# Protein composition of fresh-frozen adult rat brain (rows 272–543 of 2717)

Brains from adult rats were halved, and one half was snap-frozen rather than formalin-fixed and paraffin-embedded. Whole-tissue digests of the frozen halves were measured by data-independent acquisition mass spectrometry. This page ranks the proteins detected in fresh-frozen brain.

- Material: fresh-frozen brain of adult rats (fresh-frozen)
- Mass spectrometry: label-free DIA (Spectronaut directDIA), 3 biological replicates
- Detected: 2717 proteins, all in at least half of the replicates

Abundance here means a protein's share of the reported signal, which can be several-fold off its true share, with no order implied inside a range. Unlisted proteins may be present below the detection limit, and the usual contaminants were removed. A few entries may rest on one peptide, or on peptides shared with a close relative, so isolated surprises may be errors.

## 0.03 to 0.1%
- 4-aminobutyrate aminotransferase, mitochondrial (Abat)
- Acad10
- ATP-citrate synthase (Acly)
- Low molecular weight phosphotyrosine protein phosphatase (Acp1)
- Actin, cytoplasmic 2 (Actg1)
- Alpha-actinin-4 (Actn4)
- Actin-related protein 2 (Actr2)
- Actin-related protein 3 (Actr3)
- Alcohol dehydrogenase class-3 (Adh5)
- Adenosylhomocysteinase-like 2 (Ahcyl2)
- Aldo-keto reductase family 1 member A1 (Akr1a1)
- Succinate-semialdehyde dehydrogenase, mitochondrial (Aldh5a1)
- Methylmalonate-semialdehyde/malonate-semialdehyde dehydrogenase [acylating], mitochondrial (Aldh6a1)
- Amphiphysin (Amph)
- Ankyrin 2 (Ank2)
- Acidic leucine-rich nuclear phosphoprotein 32 family member A (Anp32a)
- Annexin A5 (Anxa5)
- AP-2 complex subunit alpha (Ap2a1)
- AP-2 complex subunit sigma (Ap2s1)
- Apolipoprotein E (Apoe)
- Actin-related protein 2/3 complex subunit 1A (Arpc1a)
- Actin-related protein 2/3 complex subunit 3 (Arpc3)
- cAMP-regulated phosphoprotein 19 (Arpp19)
- Isoaspartyl peptidase/L-asparaginase (Asrgl1)
- Sarcoplasmic/endoplasmic reticulum calcium ATPase 2 (Atp2a2)
- Sarcoplasmic/endoplasmic reticulum calcium ATPase 3 (Atp2a3)
- Calcium-transporting ATPase (Atp2b1)
- Plasma membrane calcium-transporting ATPase 2 (Atp2b2)
- ATP synthase F(0) complex subunit g, mitochondrial (Atp5mg)
- ATP synthase peripheral stalk subunit d, mitochondrial (Atp5pd)
- ATP synthase peripheral stalk subunit F6, mitochondrial (Atp5pf)
- V-type proton ATPase 116 kDa subunit a 1 (Atp6v0a1)
- V-type proton ATPase subunit (Atp6v0d1)
- V-type proton ATPase subunit C 1 (Atp6v1c1)
- V-type proton ATPase subunit F (Atp6v1f)
- Methylglutaconyl-CoA hydratase, mitochondrial (Auh)
- Brain enriched myelin associated protein 1 (Bcas1)
- Carbonic anhydrase-related protein (Ca8)
- Cell adhesion molecule 2 (Cadm2)
- Cell adhesion molecule 3 (Cadm3)
- Cell adhesion molecule 4 (Cadm4)
- Calcium dependent secretion activator (Cadps)
- Cullin-associated NEDD8-dissociated protein 1 (Cand1)
- Calnexin (Canx)
- Adenylyl cyclase-associated protein 2 (Cap2)
- F-actin-capping protein subunit alpha-1 (Capza1)
- T-complex protein 1 subunit beta (Cct2)
- T-complex protein 1 subunit gamma (Cct3)
- T-complex protein 1 subunit delta (Cct4)
- T-complex protein 1 subunit epsilon (Cct5)
- T-complex protein 1 subunit zeta (Cct6a)
- T-complex protein 1 subunit eta (Cct7)
- T-complex protein 1 subunit theta (Cct8)
- Leukocyte surface antigen CD47 (Cd47)
- CD59 glycoprotein (Cd59)
- CD81 antigen (Cd81)
- Cell division control protein 42 homolog (Cdc42)
- Creatine kinase M-type (Ckm)
- Claudin (Cldn11)
- Clathrin light chain B (Cltb)
- UMP-CMP kinase (Cmpk1)
- CB1 cannabinoid receptor-interacting protein 1 (Cnrip1)
- Coactosin-like protein (Cotl1)
- Cytochrome c oxidase subunit 7A2, mitochondrial (Cox7a2)
- Cytochrome c oxidase subunit 7A2-like, mitochondrial (Cox7a2l)
- Copine 5 (Cpne5)
- Cathepsin D (Ctsd)
- Src substrate cortactin (Cttn)
- Dynactin subunit 2 (Dctn2)
- N(G),N(G)-dimethylarginine dimethylaminohydrolase 1 (Ddah1)
- Dynamin-1-like protein (Dnm1l)
- Dihydropyrimidinase-related protein 3 (Dpysl3)
- Dihydropyrimidinase-related protein 4 (Dpysl4)
- Dihydropyrimidinase-related protein 5 (Dpysl5)
- Cytoplasmic dynein 1 heavy chain 1 (Dync1h1)
- Cytoplasmic dynein 1 intermediate chain 1 (Dync1i1)
- Dynein light chain 2, cytoplasmic (Dynll2)
- Elongation factor 1-beta (Eef1b2)
- 116 kDa U5 small nuclear ribonucleoprotein component (Eftud2)
- Erythrocyte membrane protein band 4.1-like 3 (Epb41l3)
- Fatty acid-binding protein, heart (Fabp3)
- Fatty acid-binding protein, brain (Fabp7)
- Fatty acid synthase (Fasn)
- Small ribosomal subunit protein eS30 (Fau)
- NADPH:adrenodoxin oxidoreductase, mitochondrial (Fdxr)
- Fumarate hydratase, mitochondrial (Fh)
- Fascin (Fscn1)
- Fus RNA binding protein (Fus)
- Guanine deaminase (Gda)
- Rab GDP dissociation inhibitor alpha (Gdi1)
- Gap junction alpha-1 protein (Gja1)
- Glutaminase kidney isoform, mitochondrial (Gls)
- Glycolipid transfer protein (GLTP)
- Guanine nucleotide-binding protein subunit alpha (Gnaq)
- Glycerol-3-phosphate dehydrogenase [NAD(+)], cytoplasmic (Gpd1)
- Gelsolin (Gsn)
- Glutathione S-transferase alpha-3 (Gsta3)
- Glutathione S-transferase omega-1 (Gsto1)
- Glutathione S-transferase P (Gstp1)
- Glutathione S-transferase, theta 3 (Gstt3)
- Histone H1.0 (H1-0)
- Trifunctional enzyme subunit beta, mitochondrial (Hadhb)
- Hyaluronan synthase 1 (Has1)
- Histone H2B (Hist3h2ba)
- Heterogeneous nuclear ribonucleoprotein A1 (Hnrnpa1)
- Heterogeneous nuclear ribonucleoprotein A3 (Hnrnpa3)
- Heterogeneous nuclear ribonucleoprotein D0 (Hnrnpd)
- Heterogeneous nuclear ribonucleoprotein D-like (Hnrnpdl)
- Heterogeneous nuclear ribonucleoprotein H2 (Hnrnph1)
- Heterogeneous nuclear ribonucleoprotein L (Hnrnpl)
- Heterogeneous nuclear ribonucleoprotein U (Hnrnpu)
- Hypoxanthine-guanine phosphoribosyltransferase (Hprt1)
- GTPase HRas (Hras)
- 3-hydroxyacyl-CoA dehydrogenase type-2 (Hsd17b10)
- Endoplasmin (Hsp90b1)
- Heat shock 70 kDa protein 4 (Hspa4)
- Stress-70 protein, mitochondrial (Hspa9)
- Isocitrate dehydrogenase [NADP] cytoplasmic (Idh1)
- Isocitrate dehydrogenase [NADP], mitochondrial (Idh2)
- Isocitrate dehydrogenase [NAD] subunit, mitochondrial (Idh3g)
- Immunoglobulin superfamily member 8 (Igsf8)
- MICOS complex subunit MIC60 (Immt)
- Inositol-1-monophosphatase (Impa1)
- GTPase KRas (Kras)
- Cytosol aminopeptidase (Lap3)
- Core histone macro-H2A.1 (Macroh2a1)
- MAL2A (Mal2)
- Amine oxidase (Maoa)
- Microtubule-associated protein 1 light chain 3 alpha (Map1lc3a)
- Mitogen-activated protein kinase 15 (Mapk15)
- Mitogen-activated protein kinase 3 (Mapk3)
- Myelin-oligodendrocyte glycoprotein (Mog)
- Msn
- Mitochondrial carrier 2 (Mtch2)
- Myotrophin (Mtpn)
- Myosin light polypeptide 6 (Myl6)
- Nucleosome assembly protein 1-like 1 (Nap1l1)
- Gamma-soluble NSF attachment protein (Napg)
- Neurocan core protein (Ncan)
- Nucleolin (Ncl)
- NADH dehydrogenase [ubiquinone] 1 alpha subcomplex subunit 10, mitochondrial (Ndufa10)
- NADH dehydrogenase [ubiquinone] 1 alpha subcomplex subunit 6 (Ndufa6)
- NADH dehydrogenase [ubiquinone] 1 alpha subcomplex subunit 7 (Ndufa7)
- NADH dehydrogenase [ubiquinone] 1 alpha subcomplex subunit 8 (Ndufa8)
- NADH dehydrogenase [ubiquinone] 1 beta subcomplex subunit 10 (Ndufb10)
- NADH dehydrogenase [ubiquinone] 1 beta subcomplex subunit 11, mitochondrial (Ndufb11)
- NADH dehydrogenase [ubiquinone] 1 beta subcomplex subunit 3 (Ndufb3)
- NADH dehydrogenase [ubiquinone] 1 beta subcomplex subunit 5, mitochondrial (Ndufb5)
- NADH dehydrogenase [ubiquinone] 1 beta subcomplex subunit 6 (Ndufb6)
- NADH dehydrogenase [ubiquinone] 1 beta subcomplex subunit 9 (Ndufb9)
- NADH dehydrogenase [ubiquinone] iron-sulfur protein 2, mitochondrial (Ndufs2)
- NADH dehydrogenase [ubiquinone] iron-sulfur protein 4, mitochondrial (Ndufs4)
- Ndufs7
- Adaptin ear-binding coat-associated protein 1 (Necap1)
- Neurofilament medium polypeptide (Nefm)
- Neurofascin (Nfasc)
- Neurotrimin (Ntm)
- Nuclear pore complex protein Nup85 (Nup85)
- 2-oxoglutarate dehydrogenase complex component E1 (Ogdh)
- Ubiquitin thioesterase OTUB1 (Otub1)
- Succinyl-CoA:3-ketoacid coenzyme A transferase 1, mitochondrial (Oxct1)
- ES1 protein homolog, mitochondrial (P56571)
- Protein kinase C and casein kinase substrate in neurons protein 1 (Pacsin1)
- Platelet-activating factor acetylhydrolase IB subunit alpha (Pafah1b1)
- Platelet-activating factor acetylhydrolase IB subunit alpha2 (Pafah1b2)
- Paralemmin-1 (Palm)
- Poly(rC) binding protein 2 (Pcbp2)
- Purkinje cell protein 2 (Pcp2)
- ProSAAS (Pcsk1n)
- Chronophin (Pdxp)
- Astrocytic phosphoprotein PEA-15 (Pea15)
- ATP-dependent 6-phosphofructokinase, platelet type (Pfkp)
- Pgm1
- Membrane-associated progesterone receptor component 1 (Pgrmc1)
- D-3-phosphoglycerate dehydrogenase (Phgdh)
- Phytanoyl-CoA hydroxylase-interacting protein (Phyhip)
- Phospholipid phosphatase 3 (Plpp3)
- Ppa1
- Peptidyl-prolyl cis-trans isomerase B (Ppib)
- Peptidyl-prolyl cis-trans isomerase D (Ppid)
- Protein phosphatase 1 regulatory subunit 7 (Ppp1r7)
- Protein phosphatase 2 scaffold subunit A alpha (Ppp2r1a)
- Serine/threonine-protein phosphatase 2B catalytic subunit beta isoform (Ppp3cb)
- cAMP-dependent protein kinase catalytic subunit alpha (Prkaca)
- cAMP-dependent protein kinase type II-beta regulatory subunit (Prkar2b)
- Glucosidase 2 subunit beta (Prkcsh)
- Proteasome subunit alpha type-1 (Psma1)
- Proteasome subunit beta (Psmb1)
- Prostaglandin E synthase 3 (Ptges3)
- Serine/threonine-protein phosphatase 2A activator (Ptpa)
- Purine rich element binding protein A (Pura)
- Parvalbumin alpha (Pvalb)
- Pyrroline-5-carboxylate reductase 3 (Pycr3)
- Glycogen phosphorylase, liver form (Pygl)
- small monomeric GTPase (Rab10)
- small monomeric GTPase (Rab2a)
- GTP-binding protein Rab-3D (Rab3d)
- Ras-related protein Rab-6A (Rab6a)
- Small ribosomal subunit protein RACK1 (Rack1)
- GTP-binding nuclear protein Ran (Ran)
- Rap1 GTPase-GDP dissociation stimulator 1 (Rap1gds1)
- Rap2a
- Receptor expression-enhancing protein 5 (Reep5)
- Regulator of G-protein signaling 6 (Rgs6)
- Rho-related GTP-binding protein RhoB (Rhob)
- Rho-related GTP-binding protein RhoG (Rhog)
- Large ribosomal subunit protein uL1 (Rpl10a)
- Large ribosomal subunit protein uL11 (Rpl12)
- Large ribosomal subunit protein eL13 (Rpl13)
- Large ribosomal subunit protein eL18 (Rpl18)
- Large ribosomal subunit protein uL23 (Rpl23a)
- Large ribosomal subunit protein uL24 (Rpl26)
- Large ribosomal subunit protein eL27 (Rpl27)
- Large ribosomal subunit protein eL34 (Rpl34)
- 60S ribosomal protein L36 (Rpl36l3)
- Large ribosomal subunit protein eL38 (Rpl38)
- Large ribosomal subunit protein uL4 (Rpl4)
- Large ribosomal subunit protein uL2 (Rpl8)
- Large ribosomal subunit protein uL10 (Rplp0)
- 40S ribosomal protein S12 (Rps12l12)
- Small ribosomal subunit protein uS15 (Rps13)
- Small ribosomal subunit protein uS8 (Rps15a)
- Small ribosomal subunit protein uS9 (Rps16)
- Small ribosomal subunit protein uS13 (Rps18)
- Small ribosomal subunit protein uS5 (Rps2)
- Small ribosomal subunit protein eS25 (Rps25)
- Small ribosomal subunit protein eS1 (Rps3a)
- Small ribosomal subunit protein eS4 (Rps4x)
- Small ribosomal subunit protein eS6 (Rps6)
- Small ribosomal subunit protein uS4 (Rps9)
- Small ribosomal subunit protein uS2 (Rpsa)
- Reticulon-3 (Rtn3)
- Secernin-1 (Scrn1)
- Succinate dehydrogenase [ubiquinone] flavoprotein subunit, mitochondrial (Sdha)
- Neuronal-specific septin-3 (Septin3)
- Septin 4 (Septin4)
- Septin (Septin5)
- Septin (Septin6)
- Septin (Septin7)
- Septin (Septin8)
- Splicing factor proline/glutamine rich (Polypyrimidine tract binding protein associated) (Sfpq)
- S-phase kinase-associated protein 1 (Skp1)
- Solute carrier family 12 member 5 (Slc12a5)
- Mitochondrial glutamate carrier 1 (Slc25a22)
- Amino acid transporter heavy chain SLC3A2 (Slc3a2)
- Synaptosome associated protein 91 (Snap91)
- Serine/arginine-rich splicing factor 2 (Srsf2)
- Hsc70-interacting protein (St13)
- Stress-induced-phosphoprotein 1 (Stip1)
- Syntaxin-1A (Stx1a)
- Succinate--CoA ligase [ADP/GDP-forming] subunit alpha, mitochondrial (Suclg1)
- Synaptic vesicle glycoprotein 2A (Sv2a)
- Heterogeneous nuclear ribonucleoprotein Q (Syncrip)
- Synaptophysin (Syp)
- Synaptotagmin-2 (Syt2)
- Transgelin-3 (Tagln3)
- T-complex protein 1 subunit alpha (Tcp1)
- Mitochondrial import receptor subunit TOM70 (Tomm70)
- Tubulin polymerization-promoting protein (Tppp)
- Thiosulfate sulfurtransferase (Tst)
- Protein tweety homolog 1 (Ttyh1)
- Tubulin beta-2B chain (Tubb2b)
- Thioredoxin (Txn)
- Ubiquitin-like modifier-activating enzyme 1 (Uba1)
- Ubiquitin-conjugating enzyme E2 D3 (Ube2d3)
- UTP--glucose-1-phosphate uridylyltransferase (Ugp2)
- Cytochrome b-c1 complex subunit 6, mitochondrial (Uqcrh)
- Ubiquitin carboxyl-terminal hydrolase (Usp5)
- Vesicle-associated membrane protein 3 (Vamp3)
- Vesicle-associated membrane protein-associated protein A (Vapa)
- Vacuolar protein sorting-associated protein 35 (Vps35)
- 14-3-3 protein theta (Ywhaq)